**SMNDC1 co-immunoprecipitation from mouse beta-TC3 pancreatic beta cells**

SMNDC1 (SPF30) is a Tudor-domain splicing factor that the study identified as a repressor of insulin expression in pancreatic islet cells. It was immunoprecipitated from a mouse insulin-producing beta cell line and compared with control pull-downs to identify its binding partners. The study links it to BAF and Atrx chromatin remodelling complexes.

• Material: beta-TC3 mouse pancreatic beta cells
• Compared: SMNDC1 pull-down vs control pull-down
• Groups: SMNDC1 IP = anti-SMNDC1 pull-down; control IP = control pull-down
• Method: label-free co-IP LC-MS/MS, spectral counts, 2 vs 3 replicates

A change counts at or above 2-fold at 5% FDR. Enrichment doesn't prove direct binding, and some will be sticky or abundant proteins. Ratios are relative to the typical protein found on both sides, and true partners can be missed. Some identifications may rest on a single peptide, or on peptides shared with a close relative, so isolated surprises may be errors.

Of 843 proteins tested, 74 were enriched.

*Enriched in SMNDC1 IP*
{"Symbol": "Fmr1", "Protein name": "Fragile X messenger ribonucleoprotein 1", "Fold": "16x", "q": 0.03}
{"Symbol": "Prpf40a", "Protein name": "Pre-mRNA-processing factor 40 homolog A", "Fold": "12x", "q": 0.05}
{"Symbol": "Ddx3x", "Protein name": "ATP-dependent RNA helicase DDX3X", "Fold": "8.4x", "q": 0.04}
{"Symbol": "Fxr1", "Protein name": "RNA-binding protein FXR1", "Fold": "7.3x", "q": 0.04}
{"Symbol": "Rbm25", "Protein name": "RNA-binding protein 25", "Fold": "6.3x", "q": 0.03}

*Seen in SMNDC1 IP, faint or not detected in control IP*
{"Gene name": "Ccar2", "Name": "Cell cycle and apoptosis regulator protein 2", "Replicates detected": "2/2"}
{"Gene name": "Prrc2c", "Name": "Protein PRRC2C", "Replicates detected": "2/2"}
{"Gene name": "Nefm", "Name": "Neurofilament medium polypeptide", "Replicates detected": "2/2"}
{"Gene name": "Atrx", "Name": "Transcriptional regulator ATRX", "Replicates detected": "2/2"}
{"Gene name": "Prrc2b", "Name": "Protein PRRC2B", "Replicates detected": "2/2"}
{"Gene name": "Nefl", "Name": "Neurofilament light polypeptide", "Replicates detected": "2/2"}
{"Gene name": "Prrc2a", "Name": "Protein PRRC2A", "Replicates detected": "2/2"}
{"Gene name": "Ina", "Name": "Alpha-internexin", "Replicates detected": "2/2"}
{"Gene name": "Smndc1", "Name": "Survival of motor neuron-related-splicing factor 30", "Replicates detected": "2/2"}
{"Gene name": "Paat", "Name": "ATPase PAAT", "Replicates detected": "2/2"}
{"Gene name": "Smarcc2", "Name": "SWI/SNF complex subunit SMARCC2", "Replicates detected": "2/2"}
{"Gene name": "Lmnb1", "Name": "Lamin-B1", "Replicates detected": "2/2"}
{"Gene name": "Cdk12", "Name": "Cyclin-dependent kinase 12", "Replicates detected": "2/2"}
{"Gene name": "Hnrnpl", "Name": "Heterogeneous nuclear ribonucleoprotein L", "Replicates detected": "2/2"}
{"Gene name": "Sf3b1", "Name": "Splicing factor 3B subunit 1", "Replicates detected": "2/2"}
{"Gene name": "Iap", "Name": "IgE-binding protein", "Replicates detected": "2/2"}
{"Gene name": "Fxr2", "Name": "RNA-binding protein FXR2", "Replicates detected": "2/2"}
{"Gene name": "Gphn", "Name": "Gephyrin", "Replicates detected": "2/2"}
{"Gene name": "Caprin1", "Name": "Caprin-1", "Replicates detected": "2/2"}
{"Gene name": "Pdk3", "Name": "[Pyruvate dehydrogenase (acetyl-transferring)] kinase isozyme 3, mitochondrial", "Replicates detected": "2/2"}
{"Gene name": "Matr3", "Name": "Matrin-3", "Replicates detected": "2/2"}
{"Gene name": "Upf1", "Name": "Regulator of nonsense transcripts 1", "Replicates detected": "2/2"}
{"Gene name": "Bub3", "Name": "Mitotic checkpoint protein BUB3", "Replicates detected": "2/2"}
{"Gene name": "Dhx15", "Name": "ATP-dependent RNA helicase DHX15", "Replicates detected": "2/2"}
{"Gene name": "Rab11fip2", "Name": "Rab11 family-interacting protein 2", "Replicates detected": "2/2"}
{"Gene name": "Atxn2l", "Name": "Ataxin-2-like protein", "Replicates detected": "2/2"}
{"Gene name": "Anapc1", "Name": "Anaphase-promoting complex subunit 1", "Replicates detected": "2/2"}
{"Gene name": "Acin1", "Name": "Apoptotic chromatin condensation inducer in the nucleus", "Replicates detected": "2/2"}
{"Gene name": "Rbm14", "Name": "RNA-binding protein 14", "Replicates detected": "2/2"}
{"Gene name": "Ybx3", "Name": "Y-box-binding protein 3", "Replicates detected": "2/2"}
{"Gene name": "Nono", "Name": "Non-POU domain-containing octamer-binding protein", "Replicates detected": "2/2"}
{"Gene name": "Thrap3", "Name": "Thyroid hormone receptor-associated protein 3", "Replicates detected": "2/2"}
{"Gene name": "Ncbp1", "Name": "Nuclear cap-binding protein subunit 1", "Replicates detected": "2/2"}
{"Gene name": "Sf3a1", "Name": "Splicing factor 3A subunit 1", "Replicates detected": "2/2"}
{"Gene name": "Snrnp200", "Name": "U5 small nuclear ribonucleoprotein 200 kDa helicase", "Replicates detected": "2/2"}
{"Gene name": "Top3b", "Name": "DNA topoisomerase 3-beta-1", "Replicates detected": "2/2"}
{"Gene name": "Ybx2", "Name": "Y-box-binding protein 2", "Replicates detected": "2/2"}
{"Gene name": "Sqstm1", "Name": "Sequestosome-1", "Replicates detected": "2/2"}
{"Gene name": "Sf3a3", "Name": "Splicing factor 3A subunit 3", "Replicates detected": "2/2"}
{"Gene name": "Safb", "Name": "Scaffold attachment factor B1", "Replicates detected": "2/2"}
{"Gene name": "Eftud2", "Name": "116 kDa U5 small nuclear ribonucleoprotein component", "Replicates detected": "2/2"}
{"Gene name": "Snrpa", "Name": "U1 small nuclear ribonucleoprotein A", "Replicates detected": "2/2"}
{"Gene name": "Hnrnpul2", "Name": "Heterogeneous nuclear ribonucleoprotein U-like protein 2", "Replicates detected": "2/2"}
{"Gene name": "Snrnp70", "Name": "U1 small nuclear ribonucleoprotein 70 kDa", "Replicates detected": "2/2"}
{"Gene name": "Sap18", "Name": "Histone deacetylase complex subunit SAP18", "Replicates detected": "2/2"}
{"Gene name": "Nufip2", "Name": "FMR1-interacting protein NUFIP2", "Replicates detected": "2/2"}
{"Gene name": "Rbmxl1", "Name": "RNA binding motif protein, X-linked-like-1", "Replicates detected": "2/2"}
{"Gene name": "Arid1a", "Name": "AT-rich interactive domain-containing protein 1A", "Replicates detected": "2/2"}
{"Gene name": "G3bp2", "Name": "Ras GTPase-activating protein-binding protein 2", "Replicates detected": "2/2"}
{"Gene name": "Bckdha", "Name": "2-oxoisovalerate dehydrogenase subunit alpha, mitochondrial", "Replicates detected": "2/2"}
{"Gene name": "Snrpb", "Name": "Small nuclear ribonucleoprotein-associated protein B", "Replicates detected": "2/2"}
{"Gene name": "Smarcc1", "Name": "SWI/SNF complex subunit SMARCC1", "Replicates detected": "2/2"}
{"Gene name": "Anapc5", "Name": "Anaphase-promoting complex subunit 5", "Replicates detected": "2/2"}
{"Gene name": "Sf3b3", "Name": "Splicing factor 3B subunit 3", "Replicates detected": "2/2"}
{"Gene name": "Bex2", "Name": "Protein BEX2", "Replicates detected": "2/2"}
{"Gene name": "Rbmx", "Name": "RNA-binding motif protein, X chromosome", "Replicates detected": "2/2"}
{"Gene name": "Cdc23", "Name": "Cell division cycle protein 23 homolog", "Replicates detected": "2/2"}
{"Gene name": "Ncoa3", "Name": "Nuclear receptor coactivator 3", "Replicates detected": "2/2"}
{"Gene name": "Kgd4", "Name": "Alpha-ketoglutarate dehydrogenase component 4", "Replicates detected": "2/2"}
{"Gene name": "Pcsk2", "Name": "Neuroendocrine convertase 2", "Replicates detected": "2/2"}
{"Gene name": "Tdrd3", "Name": "Tudor domain-containing protein 3", "Replicates detected": "2/2"}
{"Gene name": "Cdc5l", "Name": "Cell division cycle 5-like protein", "Replicates detected": "2/2"}
{"Gene name": "Luc7l3", "Name": "Luc7-like protein 3", "Replicates detected": "2/2"}
{"Gene name": "Fam120c", "Name": "Constitutive coactivator of PPAR-gamma-like protein 2", "Replicates detected": "2/2"}
{"Gene name": "Ptbp1", "Name": "Polypyrimidine tract-binding protein 1", "Replicates detected": "2/2"}
{"Gene name": "P01806", "Name": "Ig heavy chain V region 441", "Replicates detected": "2/2"}
{"Gene name": "Erp44", "Name": "Endoplasmic reticulum resident protein 44", "Replicates detected": "2/2"}
{"Gene name": "Asl", "Name": "Argininosuccinate lyase", "Replicates detected": "2/2"}
{"Gene name": "Kmt2c", "Name": "Histone-lysine N-methyltransferase 2C", "Replicates detected": "2/2"}

RNA-processing proteins are prominent among the enriched rows, including PRPF40A, RBM25, ACIN1, DDX3X, the fragile X proteins FMR1 and FXR1, and the PRRC2 family, together with ATRX. Subunits of mitochondrial 2-oxoacid dehydrogenase complexes (OGDH, DLAT, DLD, PDH and BCKDH) and the neuronal intermediate filaments NEFL, NEFM and alpha-internexin also rank high. These are large or insoluble assemblies that commonly co-purify without binding specifically, so they should be treated with caution.